**2-Hydroxyibuprofen**

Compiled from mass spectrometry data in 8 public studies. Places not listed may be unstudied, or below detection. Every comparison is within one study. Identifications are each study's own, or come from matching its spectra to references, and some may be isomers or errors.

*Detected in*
urine (Homo sapiens); 4 studies
blood plasma (Homo sapiens); 3 studies
sewage sludge (microbial community); 1 study